== F9, Coagulation factor IX in Bos taurus ==

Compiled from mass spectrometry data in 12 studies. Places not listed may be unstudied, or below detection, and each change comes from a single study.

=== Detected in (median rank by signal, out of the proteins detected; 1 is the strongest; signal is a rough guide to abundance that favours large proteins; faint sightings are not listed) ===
- long bone [no. 37 of 90 (1 study)]
- blood serum [no. 100 of 400 (1 study)]
- blood plasma [no. 130 of 220 (2 studies, 100 to 150)]
- submandibular gland [no. 1100 of 3100 (1 study)]
- kidney [no. 2100 of 5200 (1 study)]
- testis [no. 2500 of 4400 (1 study)]
- anterior pituitary [no. 2500 of 3800 (1 study)]

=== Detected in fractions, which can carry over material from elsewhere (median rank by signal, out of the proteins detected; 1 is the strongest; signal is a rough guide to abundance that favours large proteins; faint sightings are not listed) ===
- bone, hydroxylamine extract of residue [no. 43 of 290 (1 study)]
- bone, guanidine HCl extract [no. 83 of 620 (1 study)]
- bone, hydroxylamine extract [no. 73 of 410 (1 study)]
- blood serum, filter-retained particles [no. 220 of 1100 (1 study)]

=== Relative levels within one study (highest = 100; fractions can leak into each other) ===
- ovarian medulla decellularized extracellular matrix 100, ovarian cortex decellularized extracellular matrix 75, endometrium decellularized extracellular matrix 46, oviduct decellularized extracellular matrix 36

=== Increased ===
- corpus luteum of German Fleckvieh dairy cows | pregnancy month >7 vs month 1-2 | 2.3x (n=8)